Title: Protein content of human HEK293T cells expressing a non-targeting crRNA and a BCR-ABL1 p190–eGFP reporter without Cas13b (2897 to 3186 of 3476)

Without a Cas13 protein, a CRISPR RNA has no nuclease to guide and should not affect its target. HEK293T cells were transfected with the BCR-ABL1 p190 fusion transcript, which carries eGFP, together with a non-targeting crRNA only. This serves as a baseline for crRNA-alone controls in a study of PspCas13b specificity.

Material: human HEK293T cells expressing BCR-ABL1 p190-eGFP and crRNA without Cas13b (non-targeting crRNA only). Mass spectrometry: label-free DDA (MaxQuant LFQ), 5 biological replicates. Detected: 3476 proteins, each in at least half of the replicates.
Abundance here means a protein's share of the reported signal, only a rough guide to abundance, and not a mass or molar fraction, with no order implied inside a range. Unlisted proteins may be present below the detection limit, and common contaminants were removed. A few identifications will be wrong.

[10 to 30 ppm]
Gene name	Description
AAR2	Protein AAR2 homolog
ABCF3	ATP-binding cassette sub-family F member 3
ABHD12	Lysophosphatidylserine lipase ABHD12
ABI1	Abl interactor 1
ABRAXAS2	BRISC complex subunit Abraxas 2
ACADS	Short-chain specific acyl-CoA dehydrogenase, mitochondrial
ACOX1	Peroxisomal acyl-coenzyme A oxidase 1
ACSF2	Medium-chain acyl-CoA ligase ACSF2, mitochondrial
ACSF3	Malonate--CoA ligase ACSF3, mitochondrial
AK6	Adenylate kinase isoenzyme 6
AKAP8L	A-kinase anchor protein 8-like
ALG1	Chitobiosyldiphosphodolichol beta-mannosyltransferase
AMPD2	AMP deaminase 2
ANAPC1	Anaphase-promoting complex subunit 1
AP1S1	AP-1 complex subunit sigma-1A
ARFGAP1	ADP-ribosylation factor GTPase-activating protein 1
ARIH2	E3 ubiquitin-protein ligase ARIH2
ARMC8	Armadillo repeat-containing protein 8
ASCC1	Activating signal cointegrator 1 complex subunit 1
ASCC2	Activating signal cointegrator 1 complex subunit 2
ATP2B1	Plasma membrane calcium-transporting ATPase 1
AUP1	Lipid droplet-regulating VLDL assembly factor AUP1
AURKA	Aurora kinase A
BAX	Apoptosis regulator BAX
BCKDHA	2-oxoisovalerate dehydrogenase subunit alpha, mitochondrial
BET1	BET1 homolog
BID	BH3-interacting domain death agonist
BIN1	Myc box-dependent-interacting protein 1
BIRC6	Dual E2 ubiquitin-conjugating enzyme/E3 ubiquitin-protein ligase BIRC6
BNIP1	Vesicle transport protein SEC20
BRAT1	Integrator complex assembly factor BRAT1
BTAF1	TATA-binding protein-associated factor 172
CAND2	Cullin-associated NEDD8-dissociated protein 2
CARNMT1	Carnosine N-methyltransferase
CASK	Peripheral plasma membrane protein CASK
CASP7	Caspase-7
CBX8	Chromobox protein homolog 8
CCDC137	Coiled-coil domain-containing protein 137
CCDC22	Coiled-coil domain-containing protein 22
CCS	Copper chaperone for superoxide dismutase
CDIPT	CDP-diacylglycerol--inositol 3-phosphatidyltransferase
CHDH	Choline dehydrogenase, mitochondrial
CHEK1	Serine/threonine-protein kinase Chk1
CHP1	Calcineurin B homologous protein 1
CKAP2	Cytoskeleton-associated protein 2
CLASP2	CLIP-associating protein 2
CLPTM1	Putative lipid scramblase CLPTM1
CLPTM1L	Lipid scramblase CLPTM1L
CNOT10	CCR4-NOT transcription complex subunit 10
COG2	Conserved oligomeric Golgi complex subunit 2
COL6A1	Collagen alpha-1(VI) chain
COX11	Cytochrome c oxidase assembly protein COX11, mitochondrial
COX5B	Cytochrome c oxidase subunit 5B, mitochondrial
CTDSPL2	CTD small phosphatase-like protein 2
CTNNAL1	Alpha-catulin
CUL5	Cullin-5
CXorf38	Uncharacterized protein CXorf38
DACH1	Dachshund homolog 1
DCTD	Deoxycytidylate deaminase
DERA	Deoxyribose-phosphate aldolase
DHODH	Dihydroorotate dehydrogenase (quinone), mitochondrial
DICER1	Endoribonuclease Dicer
DIDO1	Death-inducer obliterator 1
DLG1	Disks large homolog 1
DMAP1	DNA methyltransferase 1-associated protein 1
DNAJC3	DnaJ homolog subfamily C member 3
DPYSL4	Dihydropyrimidinase-related protein 4
DVL2	Segment polarity protein dishevelled homolog DVL-2
EED	Polycomb protein EED
EFL1	Elongation factor-like GTPase 1
EGLN1	Egl nine homolog 1
EIF2B5	Translation initiation factor eIF2B subunit epsilon
ERGIC3	Endoplasmic reticulum-Golgi intermediate compartment protein 3
ERLIN1	Erlin-1
EXOC2	Exocyst complex component 2
EXOC5	Exocyst complex component 5
FADS2	Acyl-CoA 6-desaturase
FAM114A2	Protein FAM114A2
FAR1	Fatty acyl-CoA reductase 1
FASTKD5	FAST kinase domain-containing protein 5, mitochondrial
FCF1	rRNA-processing protein FCF1 homolog
FIBP	Acidic fibroblast growth factor intracellular-binding protein
FLYWCH2	FLYWCH family member 2
FNTA	Protein farnesyltransferase/geranylgeranyltransferase type-1 subunit alpha
GADD45GIP1	Large ribosomal subunit protein mL64
GET4	Golgi to ER traffic protein 4 homolog
GFM2	Ribosome-releasing factor 2, mitochondrial
GNA13	Guanine nucleotide-binding protein subunit alpha-13
GPALPP1	GPALPP motifs-containing protein 1
GPD2	Glycerol-3-phosphate dehydrogenase, mitochondrial
GPX1	Glutathione peroxidase 1
GTF2H2C/GTF2H2	General transcription factor IIH subunit 2-like protein
HINT2	Adenosine 5'-monophosphoramidase HINT2
HINT3	Adenosine 5'-monophosphoramidase HINT3
HMCES	Abasic site processing protein HMCES
HSD17B7	3-keto-steroid reductase/17-beta-hydroxysteroid dehydrogenase 7
HTRA2	Serine protease HTRA2, mitochondrial
ICMT	Protein-S-isoprenylcysteine O-methyltransferase
IKBKG	NF-kappa-B essential modulator
IMPACT	Protein IMPACT
INCENP	Inner centromere protein
INTS9	Integrator complex subunit 9
IQGAP2	Ras GTPase-activating-like protein IQGAP2
ISY1	Pre-mRNA-splicing factor ISY1 homolog
JMJD4	2-oxoglutarate and iron-dependent oxygenase JMJD4
KIF1A	Kinesin-like protein KIF1A
KIF4A	Chromosome-associated kinesin KIF4A
KNTC1	Kinetochore-associated protein 1
LANCL2	LanC-like protein 2
LCMT1	Leucine carboxyl methyltransferase 1
LGMN	Legumain
LLGL1	Lethal(2) giant larvae protein homolog 1
LMAN2L	VIP36-like protein
LZIC	Protein LZIC
MACF1	Microtubule-actin cross-linking factor 1, isoforms 1/2/3/4/5
MAP2K3	Dual specificity mitogen-activated protein kinase kinase 3
MAP4K4/MINK1	Mitogen-activated protein kinase kinase kinase kinase 4
MCU	Calcium uniporter protein, mitochondrial
ME1	NADP-dependent malic enzyme
MED17	Mediator of RNA polymerase II transcription subunit 17
METTL13	eEF1A lysine and N-terminal methyltransferase
MGAT2	Alpha-1,6-mannosyl-glycoprotein 2-beta-N-acetylglucosaminyltransferase
MIA3	Transport and Golgi organization protein 1 homolog
MINPP1	Multiple inositol polyphosphate phosphatase 1
MMUT	Methylmalonyl-CoA mutase, mitochondrial
MPP2	MAGUK p55 subfamily member 2
MPZL1	Myelin protein zero-like protein 1
MRPL27	Large ribosomal subunit protein bL27m
MRPL50	Large ribosomal subunit protein mL50
MRPL54	Large ribosomal subunit protein mL54
MRRF	Ribosome-recycling factor, mitochondrial
MTCH1	Mitochondrial carrier homolog 1
MTF2	Metal-response element-binding transcription factor 2
MTOR	Serine/threonine-protein kinase mTOR
MTPAP	Poly(A) RNA polymerase, mitochondrial
NADK2	NAD kinase 2, mitochondrial
NAF1	H/ACA ribonucleoprotein complex non-core subunit NAF1
NAGK	N-acetyl-D-glucosamine kinase
NCAPD3	Condensin-2 complex subunit D3
NDUFAF7	Protein arginine methyltransferase NDUFAF7, mitochondrial
NECAP2	Adaptin ear-binding coat-associated protein 2
NELFCD	Negative elongation factor C/D
NOM1	Nucleolar MIF4G domain-containing protein 1
NOP53	Ribosome biogenesis protein NOP53
NR2C2AP	Nuclear receptor 2C2-associated protein
NR2F2/NR2F1	COUP transcription factor 2
NSA2	Ribosome biogenesis protein NSA2 homolog
NSMCE1	Non-structural maintenance of chromosomes element 1 homolog
NSUN4	5-cytosine rRNA methyltransferase NSUN4
NSUN5	28S rRNA (cytosine-C(5))-methyltransferase
NT5C	5'(3')-deoxyribonucleotidase, cytosolic type
NT5DC3	5'-nucleotidase domain-containing protein 3
NUB1	NEDD8 ultimate buster 1
NUDCD3	NudC domain-containing protein 3
OCRL	Inositol polyphosphate 5-phosphatase OCRL
ORC5	Origin recognition complex subunit 5
OSBPL8	Oxysterol-binding protein-related protein 8
OVCA2	Esterase OVCA2
OXA1L	Mitochondrial inner membrane protein OXA1L
PAK1	Serine/threonine-protein kinase PAK 1
PAK4	Serine/threonine-protein kinase PAK 4
PARP2	Poly [ADP-ribose] polymerase 2
PAXX	Protein PAXX
PBRM1	Protein polybromo-1
PC	Pyruvate carboxylase, mitochondrial
PCYOX1L	Prenylcysteine oxidase 1-like
PDIA5	Protein disulfide-isomerase A5
PDK1	[Pyruvate dehydrogenase (acetyl-transferring)] kinase isozyme 1, mitochondrial
PDXDC1	Pyridoxal-dependent decarboxylase domain-containing protein 1
PEX11B	Peroxisomal membrane protein 11B
PEX14	Peroxisomal membrane protein PEX14
PHC2	Polyhomeotic-like protein 2
PHF3	PHD finger protein 3
PHKG2	Phosphorylase b kinase gamma catalytic chain, liver/testis isoform
PIGU	GPI-anchor transamidase component PIGU
PMM2	Phosphomannomutase 2
POGZ	Pogo transposable element with ZNF domain
POLE	DNA polymerase epsilon catalytic subunit A
POLR1E	DNA-directed RNA polymerase I subunit RPA49
POLR2G	DNA-directed RNA polymerase II subunit RPB7
POLR3K	DNA-directed RNA polymerase III subunit RPC10
POP4	Ribonuclease P protein subunit p29
PPIL2	RING-type E3 ubiquitin-protein ligase PPIL2
PPM1A	Protein phosphatase 1A
PRKCD	Protein kinase C delta type
PRTFDC1	Phosphoribosyltransferase domain-containing protein 1
PSMF1	Proteasome inhibitor PI31 subunit
PTDSS1	Phosphatidylserine synthase 1
RAB13	Ras-related protein Rab-13
RABGGTB	Geranylgeranyl transferase type-2 subunit beta
RABL3	Rab-like protein 3
RAD18	E3 ubiquitin-protein ligase RAD18
RBBP6	E3 ubiquitin-protein ligase RBBP6
RBM19	Probable RNA-binding protein 19
RBP1	Retinol-binding protein 1
REXO4	RNA exonuclease 4
RHOG	Rho-related GTP-binding protein RhoG
RIPK1	Receptor-interacting serine/threonine-protein kinase 1
RNMT	mRNA cap guanine-N(7) methyltransferase
RP2	Protein XRP2
RPF1	Ribosome production factor 1
RPS6KB1	Ribosomal protein S6 kinase beta-1
RPTOR	Regulatory-associated protein of mTOR
RPUSD3	Mitochondrial mRNA pseudouridine synthase RPUSD3
RSRC2	Arginine/serine-rich coiled-coil protein 2
RTF1	RNA polymerase-associated protein RTF1 homolog
RUFY1	RUN and FYVE domain-containing protein 1
S100A11	Protein S100-A11
SAP30BP	SAP30-binding protein
SARM1	NAD(+) hydrolase SARM1
SCAMP1	Secretory carrier-associated membrane protein 1
SCML2	Sex comb on midleg-like protein 2
SCPEP1	Retinoid-inducible serine carboxypeptidase
SCRN3	Secernin-3
SCYL2	SCY1-like protein 2
SDF4	45 kDa calcium-binding protein
SEC16A	Protein transport protein Sec16A
SEC24A	Protein transport protein Sec24A
SEC24D	Protein transport protein Sec24D
SKIC2	Superkiller complex protein 2
SKIC3	Superkiller complex protein 3
SLC25A15	Mitochondrial ornithine transporter 1
SLC27A4	Long-chain fatty acid transport protein 4
SLC39A14	Metal cation symporter ZIP14
SLC5A6	Sodium-dependent multivitamin transporter
SMAP2	Stromal membrane-associated protein 2
SMARCD2	SWI/SNF-related matrix-associated actin-dependent regulator of chromatin subfamily D member 2
SMC5	Structural maintenance of chromosomes protein 5
SNTB2	Beta-2-syntrophin
SPAG7	Sperm-associated antigen 7
SPEN	Msx2-interacting protein
SPIN1	Spindlin-1
SPRYD4	SPRY domain-containing protein 4
SRBD1	S1 RNA-binding domain-containing protein 1
SRCAP	Helicase SRCAP
STX7	Syntaxin-7
SUN1	SUN domain-containing protein 1
SUZ12	Polycomb protein SUZ12
TACC3	Transforming acidic coiled-coil-containing protein 3
TMED3	Transmembrane emp24 domain-containing protein 3
TMEM161A	Transmembrane protein 161A
TMEM165	Putative divalent cation/proton antiporter TMEM165
TMEM201	Transmembrane protein 201
TMLHE	Trimethyllysine dioxygenase, mitochondrial
TMT1A	Thiol S-methyltransferase TMT1A
TMX2	Thioredoxin-related transmembrane protein 2
TMX3	Protein disulfide-isomerase TMX3
TNPO2	Transportin-2
TOE1	Target of EGR1 protein 1
TOM1	Target of Myb1 membrane trafficking protein
TOMM7	Mitochondrial import receptor subunit TOM7 homolog
TPM1	Tropomyosin 1
TPMT	Thiopurine S-methyltransferase
TPRKB	EKC/KEOPS complex subunit TPRKB
TRAPPC1	Trafficking protein particle complex subunit 1
TRIM27	Zinc finger protein RFP
TRIM65	E3 ubiquitin-protein ligase TRIM65
TRUB1	Pseudouridylate synthase TRUB1
TSEN34	tRNA-splicing endonuclease subunit Sen34
TTC19	Tetratricopeptide repeat protein 19, mitochondrial
TTC27	Tetratricopeptide repeat protein 27
TTF2	Transcription termination factor 2
TUBGCP4	Gamma-tubulin complex component 4
UBAP2	Ubiquitin-associated protein 2
UBE2Z	Ubiquitin-conjugating enzyme E2 Z
UBXN7	UBX domain-containing protein 7
UFSP2	Ufm1-specific protease 2
UGT8	2-hydroxyacylsphingosine 1-beta-galactosyltransferase
UQCC2	Ubiquinol-cytochrome c reductase complex assembly factor 2
USP19	Ubiquitin carboxyl-terminal hydrolase
USP48	Ubiquitin carboxyl-terminal hydrolase 48
VASP	Vasodilator-stimulated phosphoprotein
VPS26B	Vacuolar protein sorting-associated protein 26B
VPS33B	Vacuolar protein sorting-associated protein 33B
VPS35L	VPS35 endosomal protein-sorting factor-like
VPS36	Vacuolar protein-sorting-associated protein 36
VPS50	Syndetin
WASF2	Actin-binding protein WASF2
WDR41	WD repeat-containing protein 41
WDR70	WD repeat-containing protein 70
WDR74	WD repeat-containing protein 74
WTAP	Pre-mRNA-splicing regulator WTAP
XPC	DNA repair protein complementing XP-C cells
XRN1	5'-3' exoribonuclease 1
ZC3H18	Zinc finger CCCH domain-containing protein 18
ZC3H4	Zinc finger CCCH domain-containing protein 4
ZCCHC8	Zinc finger CCHC domain-containing protein 8
ZNF330	Zinc finger protein 330
ZNF428	Zinc finger protein 428
ZNF638	Zinc finger protein 638